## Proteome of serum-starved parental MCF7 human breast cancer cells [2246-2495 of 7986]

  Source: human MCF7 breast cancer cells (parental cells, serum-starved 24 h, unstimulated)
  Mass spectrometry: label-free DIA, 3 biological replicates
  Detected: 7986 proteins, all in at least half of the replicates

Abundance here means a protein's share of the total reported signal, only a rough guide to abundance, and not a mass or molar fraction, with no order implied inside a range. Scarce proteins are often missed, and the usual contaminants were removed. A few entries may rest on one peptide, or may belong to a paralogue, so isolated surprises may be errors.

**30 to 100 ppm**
  Putative protein-lysine deacylase ABHD14B (ABHD14B) [Q96IU4]
  Acetyl-CoA carboxylase 1 (ACACA) [Q13085]
  Lysosomal acid phosphatase (ACP2) [P11117]
  Long-chain-fatty-acid--CoA ligase 1 (ACSL1) [P33121]
  Fatty acid CoA ligase Acsl3 (ACSL3) [O95573]
  ADP-ribosylhydrolase ARH3 (ADPRS) [Q9NX46]
  Anterior gradient protein 2 homolog (AGR2) [O95994]
  A-kinase anchor protein 1, mitochondrial (AKAP1) [Q92667]
  Rabankyrin-5 (ANKFY1) [Q9P2R3]
  Annexin A4 (ANXA4) [P09525]
  AP-1 complex subunit mu-1 (AP1M1) [Q9BXS5]
  AP-2 complex subunit alpha-2 (AP2A2) [O94973]
  MICOS complex subunit MIC26 (APOO) [Q9BUR5]
  Rho GTPase-activating protein 29 (ARHGAP29) [Q52LW3]
  Set1/Ash2 histone methyltransferase complex subunit ASH2 (ASH2L) [Q9UBL3]
  Ubiquitin-like modifier-activating enzyme ATG7 (ATG7) [O95352]
  Sodium/potassium-transporting ATPase subunit beta-3 (ATP1B3) [P54709]
  V-type proton ATPase subunit H (ATP6V1H) [Q9UI12]
  Ataxin-10 (ATXN10) [Q9UBB4]
  Ataxin-3 (ATXN3) [P54252]
  BRISC and BRCA1-A complex member 2 (BABAM2) [Q9NXR7]
  2-oxoisovalerate dehydrogenase subunit alpha, mitochondrial (BCKDHA) [P12694]
  Ester hydrolase C11orf54 (C11orf54) [Q9H0W9]
  UPF0488 protein C8orf33 (C8orf33) [Q9H7E9]
  UPF0598 protein C8orf82 (C8orf82) [Q6P1X6]
  Adenylyl cyclase-associated protein 2 (CAP2) [P40123]
  Core-binding factor subunit beta (CBFB) [Q13951]
  Coiled-coil domain-containing protein 43 (CCDC43) [Q96MW1]
  Coiled-coil domain-containing protein 86 (CCDC86) [Q9H6F5]
  Coiled-coil domain-containing protein 97 (CCDC97) [Q96F63]
  CD276 antigen (CD276) [Q5ZPR3]
  Membrane cofactor protein (CD46) [P15529]
  Translation initiation factor eIF2 assembly protein (CDC123) [O75794]
  Cyclin-dependent kinase 2 (CDK2) [P24941]
  CCAAT/enhancer-binding protein zeta (CEBPZ) [Q03701]
  Chromosome alignment-maintaining phosphoprotein 1 (CHAMP1) [Q96JM3]
  Charged multivesicular body protein 6 (CHMP6) [Q96FZ7]
  Inhibitor of nuclear factor kappa-B kinase subunit alpha (CHUK) [O15111]
  ATP-dependent Clp protease proteolytic subunit, mitochondrial (CLPP) [Q16740]
  CCR4-NOT transcription complex subunit 2 (CNOT2) [Q9NZN8]
  CCR4-NOT transcription complex subunit 3 (CNOT3) [O75175]
  Ubiquinone biosynthesis monooxygenase COQ6, mitochondrial (COQ6) [Q9Y2Z9]
  Cytochrome c oxidase subunit 6B1 (COX6B1) [P14854]
  Cytochrome c oxidase subunit 7A2-like, mitochondrial (COX7A2L) [O14548]
  Cleavage and polyadenylation specificity factor subunit 2 (CPSF2) [Q9P2I0]
  Cleavage and polyadenylation specificity factor subunit 4 (CPSF4) [O95639]
  Casein kinase II subunit alpha' (CSNK2A2) [P19784]
  Lariat debranching enzyme (DBR1) [Q9UK59]
  DDB1- and CUL4-associated factor 13 (DCAF13) [Q9NV06]
  Probable ATP-dependent RNA helicase DDX41 (DDX41) [Q9UJV9]
  Pre-mRNA-splicing factor ATP-dependent RNA helicase DHX16 (DHX16) [O60231]
  Death-inducer obliterator 1 (DIDO1) [Q9BTC0]
  Dimethyladenosine transferase (DIMT1) [Q9UNQ2]
  Dolichol-phosphate mannosyltransferase subunit 3 (DPM3) [Q9P2X0]
  Developmentally-regulated GTP-binding protein 2 (DRG2) [P55039]
  tRNA-uridine aminocarboxypropyltransferase 2 (DTWD2) [Q8NBA8]
  Dynein light chain roadblock-type 1 (DYNLRB1) [Q9NP97]
  Early endosome antigen 1 (EEA1) [Q15075]
  EF-hand domain-containing protein D1 (EFHD1) [Q9BUP0]
  Elongation factor-like GTPase 1 (EFL1) [Q7Z2Z2]
  Elongator complex protein 1 (ELP1) [O95163]
  Endoplasmic reticulum membrane protein complex subunit 7 (EMC7) [Q9NPA0]
  Echinoderm microtubule-associated protein-like 4 (EML4) [Q9HC35]
  GTPase Era, mitochondrial (ERAL1) [O75616]
  ERI1 exoribonuclease 3 (ERI3) [O43414]
  Exosome complex component CSL4 (EXOSC1) [Q9Y3B2]
  FAS-associated factor 1 (FAF1) [Q9UNN5]
  Protein FAM83H (FAM83H) [Q6ZRV2]
  Protein FAM91A1 (FAM91A1) [Q658Y4]
  F-box/LRR-repeat protein 18 (FBXL18) [Q96ME1]
  Peptidyl-prolyl cis-trans isomerase FKBP11 (FKBP11) [Q9NYL4]
  Fragile X messenger ribonucleoprotein 1 (FMR1) [Q06787]
  FUN14 domain-containing protein 2 (FUNDC2) [Q9BWH2]
  GA-binding protein alpha chain (GABPA) [Q06546]
  Galactose mutarotase (GALM) [Q96C23]
  Polypeptide N-acetylgalactosaminyltransferase 3 (GALNT3) [Q14435]
  Gem-associated protein 4 (GEMIN4) [P57678]
  Gamma-glutamyl hydrolase (GGH) [Q92820]
  GDP-mannose 4,6 dehydratase (GMDS) [O60547]
  N-acetylglucosamine-6-sulfatase (GNS) [P15586]
  Golgin subfamily A member 2 (GOLGA2) [Q08379]
  Beta-glucuronidase (GUSB) [P08236]
  Histidine--tRNA ligase, mitochondrial (HARS2) [P49590]
  HCLS1-associated protein X-1 (HAX1) [O00165]
  HEAT repeat-containing protein 1 (HEATR1) [Q9H583]
  Heme-binding protein 2 (HEBP2) [Q9Y5Z4]
  E3 ubiquitin-protein ligase HERC2 (HERC2) [O95714]
  Hepatocyte growth factor-regulated tyrosine kinase substrate (HGS) [O14964]
  Adenosine 5'-monophosphoramidase HINT2 (HINT2) [Q9BX68]
  Huntingtin-interacting protein 1-related protein (HIP1R) [O75146]
  Heterogeneous nuclear ribonucleoprotein L-like (HNRNPLL) [Q8WVV9]
  Hippocalcin-like protein 1 (HPCAL1) [P37235]
  Heat shock factor-binding protein 1 (HSBP1) [O75506]
  Iron-sulfur cluster co-chaperone protein HscB (HSCB) [Q8IWL3]
  Heat shock 70 kDa protein 14 (HSPA14) [Q0VDF9]
  Immediate early response 3-interacting protein 1 (IER3IP1) [Q9Y5U9]
  Interferon-induced transmembrane protein 3 (IFITM3) [Q01628]
  U3 small nucleolar ribonucleoprotein protein IMP3 (IMP3) [Q9NV31]
  Phosphatidylinositol 3,4,5-trisphosphate 5-phosphatase 2 (INPPL1) [O15357]
  Interferon regulatory factor 3 (IRF3) [Q14653]
  Immunity-related GTPase family Q protein (IRGQ) [Q8WZA9]
  Iron-sulfur cluster assembly enzyme ISCU (ISCU) [Q9H1K1]
  Integrin alpha-3 (ITGA3) [P26006]
  Protein IWS1 homolog (IWS1) [Q96ST2]
  Kynurenine--oxoglutarate transaminase 3 (KYAT3) [Q6YP21]
  Ragulator complex protein LAMTOR4 (LAMTOR4) [Q0VGL1]
  Lysocardiolipin acyltransferase 1 (LCLAT1) [Q6UWP7]
  LEM domain-containing protein 2 (LEMD2) [Q8NC56]
  Endoplasmic reticulum junction formation protein lunapark (LNPK) [Q9C0E8]
  Protein LRATD2 (LRATD2) [Q96KN1]
  Large subunit GTPase 1 homolog (LSG1) [Q9H089]
  Core histone macro-H2A.2 (MACROH2A2) [Q9P0M6]
  Dolichyl-diphosphooligosaccharide--protein glycosyltransferase subunit MAGT1 (MAGT1) [Q9H0U3]
  Mediator of DNA damage checkpoint protein 1 (MDC1) [Q14676]
  Methyltransferase-like 26 (METTL26) [Q96S19]
  Mitochondrial genome maintenance exonuclease 1 (MGME1) [Q9BQP7]
  Microsomal glutathione S-transferase 2 (MGST2) [Q99735]
  Methylmalonyl-CoA mutase, mitochondrial (MMUT) [P22033]
  Adenylyltransferase and sulfurtransferase MOCS3 (MOCS3) [O95396]
  Mannose-6-phosphate isomerase (MPI) [P34949]
  Large ribosomal subunit protein uL14m (MRPL14) [Q6P1L8]
  Large ribosomal subunit protein uL16m (MRPL16) [Q9NX20]
  Large ribosomal subunit protein bL20m (MRPL20) [Q9BYC9]
  Large ribosomal subunit protein mL48 (MRPL48) [Q96GC5]
  Large ribosomal subunit protein mL54 (MRPL54) [Q6P161]
  Large ribosomal subunit protein mL55 (MRPL55) [Q7Z7F7]
  Small ribosomal subunit protein uS11m (MRPS11) [P82912]
  Small ribosomal subunit protein uS15m (MRPS15) [P82914]
  Small ribosomal subunit protein bS21m (MRPS21) [P82921]
  Large ribosomal subunit protein mL65 (MRPS30) [Q9NP92]
  N-alpha-acetyltransferase 25, NatB auxiliary subunit (NAA25) [Q14CX7]
  Neurochondrin (NCDN) [Q9UBB6]
  Kinetochore protein NDC80 homolog (NDC80) [O14777]
  NADH dehydrogenase [ubiquinone] 1 alpha subcomplex subunit 12 (NDUFA12) [Q9UI09]
  NADH dehydrogenase [ubiquinone] iron-sulfur protein 4, mitochondrial (NDUFS4) [O43181]
  Ribosome quality control complex subunit NEMF (NEMF) [O60524]
  Nuclear transcription factor Y subunit gamma (NFYC) [Q13952]
  NHL repeat-containing protein 2 (NHLRC2) [Q8NBF2]
  Protein NipSnap homolog 3A (NIPSNAP3A) [Q9UFN0]
  RNA-binding protein NOB1 (NOB1) [Q9ULX3]
  Nucleolar complex protein 3 homolog (NOC3L) [Q8WTT2]
  Cytosolic purine 5'-nucleotidase (NT5C2) [P49902]
  Protein numb homolog (NUMB) [P49757]
  Nuclear pore complex protein Nup133 (NUP133) [Q8WUM0]
  Nucleoporin Nup37 (NUP37) [Q8NFH4]
  2'-5'-oligoadenylate synthase 3 (OAS3) [Q9Y6K5]
  Protein kinase C and casein kinase substrate in neurons protein 2 (PACSIN2) [Q9UNF0]
  Poly(A)-specific ribonuclease PARN (PARN) [O95453]
  PRKC apoptosis WT1 regulator protein (PAWR) [Q96IZ0]
  Protein PAXX (PAXX) [Q9BUH6]
  Propionyl-CoA carboxylase beta chain, mitochondrial (PCCB) [P05166]
  Peroxisomal membrane protein 11B (PEX11B) [O96011]
  Phosphorylated adapter RNA export protein (PHAX) [Q9H814]
  GPI-anchor transamidase component PIGS (PIGS) [Q96S52]
  Putative phospholipase B-like 2 (PLBD2) [Q8NHP8]
  Pogo transposable element with ZNF domain (POGZ) [Q7Z3K3]
  DNA polymerase subunit gamma-2 (POLG2) [Q9UHN1]
  DNA-directed RNA polymerases I, II, and III subunit RPABC3 (POLR2H) [P52434]
  DNA-directed RNA polymerase III subunit RPC3 (POLR3C) [Q9BUI4]
  Ribonucleases P/MRP protein subunit POP1 (POP1) [Q99575]
  Serine/threonine-protein phosphatase 1 regulatory subunit 10 (PPP1R10) [Q96QC0]
  Neurabin-1 (PPP1R9A) [Q9ULJ8]
  Serine/threonine-protein phosphatase 2B catalytic subunit beta isoform (PPP3CB) [P16298]
  Peptidylprolyl isomerase domain and WD repeat-containing protein 1 (PPWD1) [Q96BP3]
  DNA primase large subunit (PRIM2) [P49643]
  Serine/threonine-protein kinase PRP4 homolog (PRP4K) [Q13523]
  Pre-mRNA-splicing factor 38B (PRPF38B) [Q5VTL8]
  Ribose-phosphate pyrophosphokinase 1 (PRPS1) [P60891]
  Protein PRRC2A (PRRC2A) [P48634]
  Protein prune homolog 2 (PRUNE2) [Q8WUY3]
  Glycogen phosphorylase, muscle form (PYGM) [P11217]
  Queuosine 5'-phosphate N-glycosylase/hydrolase (QNG1) [Q5T6V5]
  Ras-related protein Rab-3D (RAB3D) [O95716]
  Ras-related protein Rab-5A (RAB5A) [P20339]
  Ras-related protein Rab-8B (RAB8B) [Q92930]
  UV excision repair protein RAD23 homolog A (RAD23A) [P54725]
  Ras-related protein Rap-2c (RAP2C) [Q9Y3L5]
  RNA-binding protein 12B (RBM12B) [Q8IXT5]
  RNA 3'-terminal phosphate cyclase-like protein (RCL1) [Q9Y2P8]
  Transcription factor p65 (RELA) [Q04206]
  Protein RER1 (RER1) [O15258]
  mRNA cap guanine-N(7) methyltransferase (RNMT) [O43148]
  Ribosome production factor 2 homolog (RPF2) [Q9H7B2]
  Ribose-5-phosphate isomerase (RPIA) [P49247]
  Ribosomal protein uL3-like (RPL3L) [Q92901]
  Regulation of nuclear pre-mRNA domain-containing protein 2 (RPRD2) [Q5VT52]
  Arginine/serine-rich coiled-coil protein 2 (RSRC2) [Q7L4I2]
  Selenide, water dikinase 2 (SEPHS2) [Q99611]
  Sideroflexin-3 (SFXN3) [Q9BWM7]
  Endophilin-B2 (SH3GLB2) [Q9NR46]
  Sedoheptulokinase (SHPK) [Q9UHJ6]
  Neutral amino acid transporter A (SLC1A4) [P43007]
  Sulfate transporter (SLC26A2) [P50443]
  Small acidic protein (SMAP) [O00193]
  SWI/SNF complex subunit SMARCC2 (SMARCC2) [Q8TAQ2]
  SWI/SNF-related matrix-associated actin-dependent regulator of chromatin subfamily E member 1 (SMARCE1) [Q969G3]
  Protein-lysine N-trimethyltransferase SMYD5 (SMYD5) [Q6GMV2]
  Synaptosomal-associated protein 23 (SNAP23) [O00161]
  SNARE-associated protein Snapin (SNAPIN) [O95295]
  U4/U6.U5 small nuclear ribonucleoprotein 27 kDa protein (SNRNP27) [Q8WVK2]
  C-Jun-amino-terminal kinase-interacting protein 4 (SPAG9) [O60271]
  SPRY domain-containing protein 4 (SPRYD4) [Q8WW59]
  Spectrin beta chain, non-erythrocytic 2 (SPTBN2) [O15020]
  Protein phosphatase Slingshot homolog 3 (SSH3) [Q8TE77]
  Signal transducer and activator of transcription 3 (STAT3) [P40763]
  Stromal interaction molecule 1 (STIM1) [Q13586]
  Stomatin (STOM) [P27105]
  Syntaxin-16 (STX16) [O14662]
  Syntaxin-7 (STX7) [O15400]
  Syntaxin-binding protein 2 (STXBP2) [Q15833]
  Transcription elongation factor SPT4 (SUPT4H1) [P63272]
  Transcription elongation factor SPT5 (SUPT5H) [O00267]
  Telomeric repeat-binding factor 2-interacting protein 1 (TERF2IP) [Q9NYB0]
  Testin (TES) [Q9UGI8]
  Methylcytosine dioxygenase TET2 (TET2) [Q6N021]
  tRNA (guanine(6)-N(2))-methyltransferase THUMP3 (THUMPD3) [Q9BV44]
  Transducin-like enhancer protein 3 (TLE3) [Q04726]
  Transmembrane 9 superfamily member 1 (TM9SF1) [O15321]
  Translation machinery-associated protein 16 (TMA16) [Q96EY4]
  Transmembrane protein 11, mitochondrial (TMEM11) [P17152]
  Transmembrane protein 214 (TMEM214) [Q6NUQ4]
  Transmembrane protein 87A (TMEM87A) [Q8NBN3]
  Sigma intracellular receptor 2 (TMEM97) [Q5BJF2]
  Tropomodulin-3 (TMOD3) [Q9NYL9]
  Thymosin beta-10 (TMSB10) [P63313]
  Thiol S-methyltransferase TMT1A (TMT1A) [Q9H8H3]
  Transportin-3 (TNPO3) [Q9Y5L0]
  tRNA (guanine(27)-N(2))-dimethyltransferase (TRMT1L) [Q7Z2T5]
  Pseudouridylate synthase TRUB1 (TRUB1) [Q8WWH5]
  Alpha-taxilin (TXLNA) [P40222]
  Gamma-taxilin (TXLNG) [Q9NUQ3]
  Thioredoxin reductase 2, mitochondrial (TXNRD2) [Q9NNW7]
  Ubiquitin-conjugating enzyme E2 C (UBE2C) [O00762]
  Ubiquitin-protein ligase E3C (UBE3C) [Q15386]
  Ubiquitin-like protein 4A (UBL4A) [P11441]
  Ubiquilin-4 (UBQLN4) [Q9NRR5]
  Putative E3 ubiquitin-protein ligase UBR7 (UBR7) [Q8N806]
  E3 ubiquitin-protein ligase UHRF1 (UHRF1) [Q96T88]
  Ubiquitin carboxyl-terminal hydrolase 15 (USP15) [Q9Y4E8]
  U3 small nucleolar RNA-associated protein 25 homolog (UTP25) [Q68CQ4]
  WD repeat and HMG-box DNA-binding protein 1 (WDHD1) [O75717]
  WD repeat-containing protein 26 (WDR26) [Q9H7D7]
  ATPase WRNIP1 (WRNIP1) [Q96S55]
  Xaa-Pro aminopeptidase 1 (XPNPEP1) [Q9NQW7]
  Protein YIPF4 (YIPF4) [Q9BSR8]
  Threonylcarbamoyl-AMP synthase (YRDC) [Q86U90]
  Zinc finger CCCH domain-containing protein 4 (ZC3H4) [Q9UPT8]
  Zinc fingers and homeoboxes protein 2 (ZHX2) [Q9Y6X8]
  Zinc finger MYM-type protein 2 (ZMYM2) [Q9UBW7]
  Zinc finger protein ZPR1 (ZPR1) [O75312]